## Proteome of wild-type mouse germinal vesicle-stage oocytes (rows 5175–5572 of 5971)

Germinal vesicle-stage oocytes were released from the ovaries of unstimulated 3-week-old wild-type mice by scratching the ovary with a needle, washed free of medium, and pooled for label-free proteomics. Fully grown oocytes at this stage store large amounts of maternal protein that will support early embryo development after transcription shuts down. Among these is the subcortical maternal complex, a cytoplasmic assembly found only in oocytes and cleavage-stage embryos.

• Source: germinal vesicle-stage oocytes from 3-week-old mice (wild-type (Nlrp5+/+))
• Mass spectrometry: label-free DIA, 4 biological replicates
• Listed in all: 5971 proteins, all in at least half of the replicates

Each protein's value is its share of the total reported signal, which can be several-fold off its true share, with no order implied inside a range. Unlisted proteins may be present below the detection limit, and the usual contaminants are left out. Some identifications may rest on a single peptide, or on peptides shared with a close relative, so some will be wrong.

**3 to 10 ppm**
• Aagab
• Aasdhppt
• Abcb10
• Abcg2
• Abhd13
• Accs
• Actr5
• Acvr1b
• Adad2
• Adgrf5
• Adi1
• Afap1l2
• Aftph
• Akt1s1
• Alg6
• Aloxe3
• Alpl
• Amhr2
• Ankh
• Ankrd40
• Ankrd46
• Arhgap39
• Arhgef17
• Arid1a
• Ark2n
• Atp5if1
• Atpaf2
• Atpsckmt
• Atxn3
• Aurka
• B3gat3
• B3GNT2
• B4galnt3
• Bag4
• Baiap2
• Banf1
• Bcam
• Bccip
• Bckdk
• Bgn
• Brca1
• Brd8
• Btf3
• Btf3l4
• C1qb
• Camk4
• Capns2
• Ccdc120
• Ccdc85c
• Ccdc88a
• Cd55b
• Cdc40
• Cdk7
• Cebpz
• Cenpe
• Cep164
• Cep57l1
• Cggbp1
• Chd7
• Chp1
• Chtf8
• Ciao2b
• Cks2
• Clec10a
• Clgn
• Cmc4
• Cnot4
• Col12a1
• Col15a1
• Col18a1
• Coq4
• Coq5
• Coq8a
• Crb3
• Crip2
• Cul7
• Cxxc1
• Cyb561d2
• Cyb5d2
• Cybc1
• Cyp2s1
• Cyp51a1
• Dbt
• Dclk1
• Dido1
• Dio3
• Dock4
• Dph1
• Dusp23
• Ebpl
• Eef1akmt2
• Elp5
• Emg1
• Eny2
• Epm2aip1
• Erbin
• Erc1
• Exoc6b
• Exosc1
• Eya3
• Fads1
• Fah
• Fam110c
• Fam169a
• Fbln5
• Fbxl19
• Fcho2
• Ferry3
• Fkbp1b
• Fkbpl
• Fnbp4
• Foxj3
• Fpgt
• Frs2
• Fsd1l
• Fto
• G6pc3
• Gab2
• Galns
• Gamt
• Gba1
• Gcsh
• Gdap1
• Gdf10
• Gne
• Gnl2
• Golga1
• Gorasp1
• Gpatch8
• Gpd2
• Gpld1
• Gpn2
• Gpr108
• Gpr68
• Gpsm1
• Gramd4
• Grip1
• Gtf3c4
• Gtpbp6
• H1-0
• Haghl
• Hars2
• Heatr5a
• Herpud2
• Hirip3
• Hjurp
• Hmgn5
• Hsd17b1
• Hsf1
• Icoslg
• Ift122
• Ift74
• Ift80
• Inpp1
• Ints12
• Irf2bpl
• Isca2
• Isoc2b
• Itga9
• Jagn1
• Jmy
• Kat7
• Kat8
• Kbtbd4
• Kdm6a
• Kifap3
• Klc4
• Klhl11
• Klhl25
• Kptn
• Lage3
• Lama5
• Lonp2
• Lrch2
• Maf1
• Mageb16
• Manba
• Mapk13
• Mau2
• Mblac1
• Mblac2
• Mcam
• Mcrs1
• Med24
• Mfap2
• Mfsd9
• Mga
• Mid1
• Mios
• Mms22l
• Mon1b
• Morf4l2
• Mreg
• Mrpl14
• Mrpl20
• Mrpl27
• Mrpl41
• Mrpl43
• Mrpl49
• Mrps11
• Mrps18a
• Mrps33
• Mrps6
• Mtatp6
• Mthfsd
• Musk
• Mvb12b
• Myd88
• Myl9
• Myo19
• Myo9a
• Naa20
• Naa40
• Naaa
• Nadsyn1
• Nanos1
• Nat8f2
• Nav1
• Nfkb2
• Nfyc
• Noc2l
• Nradd
• Nrn1l
• Nudt10/Nudt11
• Ocrl
• Ogfod1
• Ostm1
• Oxsm
• P01670 Ig kappa chain V-III region PC 6684
• P01756 Ig heavy chain V region MOPC 104E
• P01786 Ig heavy chain V region MOPC 47A
• Parva
• Pcif1
• Pdcd11
• Pex11g
• Phaf1
• Phax
• Pigw
• Pigx
• Pip4k2b
• Pkn1
• Pla2g4a
• Plekha3
• Plekhb2
• Plekhg3
• Plod1
• Plpp6
• Poglut3
• Pom121
• Pou5f1
• Ppil3
• Prickle2
• Prkag2
• Prorsd1
• Prpf38b
• Psen2
• Pstpip2
• Ptms
• Ptpn21
• Ptprm
• Pycr1
• R3hcc1l
• R3hdm2
• Rab30
• Rab31
• Rbm12b2
• Rbm19
• Rbsn
• Rcan1
• Rcbtb2
• Rchy1
• Rdh13
• Rexo4
• Rfesd
• Rhbdf2
• Rimklb
• Ripk4
• Rnaset2a/Rnaset2b
• Rnf126
• Rnf181
• Rnf41
• Rngtt
• Rpp30
• Rtn1
• Scaf4
• Scin
• Sec16b
• Sec31b
• Sema4d
• Senp1
• Serpina3m
• Serpinb13
• Serpinb5
• Sestd1
• Sf3b4
• Sh3rf1
• Shisa8
• Sidt1
• Sirt3
• Sirt4
• Slc12a5
• Slc20a2
• Slc25a24
• Slc25a28
• Slc30a2
• Slc35a1
• Slc4a7
• Slc5a3
• Slco2a1
• Slirp
• Sltm
• Smc6
• Smndc1
• Smox
• Smyd3
• Snrpc
• Snta1
• Snx7
• Sphk2
• Spp2
• Sra1
• Srd5a3
• Stat1
• Steep1
• Stk39
• Strada
• Stradb
• Strip2
• Sufu
• Sumo2
• Syce2
• Synj2bp
• Tab1
• Taf6
• Taf8
• Taf9b
• Tango6
• Tcea2
• Tcf12
• Thbs1
• Thoc5
• Thyn1
• Timm17b
• Timm8a2
• Timm9
• Tmco6
• Tmem104
• Tmem106b
• Tmem129
• Tmem160
• Tmem177
• Tmem192
• Tmem208
• Tmem254
• Tmem47
• Tmem72
• Tnc
• Tnfaip2
• Tnfaip8
• Tomm20
• Tonsl
• Tor2a
• Tra2b
• Trit1
• Trrap
• Trub1
• Tsc22d1
• Tsen34
• Tspan15
• Ttc17
• Ttc39b
• Twsg1
• Txn2
• Txndc16
• Tyk2
• Tyw3
• Ube2w
• Ube3b
• Ube3d
• Ubl5
• Ubqln4
• Usp20
• Vps41
• Wars2
• Wdr24
• Wdr6
• Wfs1
• Wls
• Xpc
• Xpo6
• Xrcc3
• Yif1a
• Zc3hc1
• Zmpste24
• Znf318
• Znf511
• Zswim1
• Zwint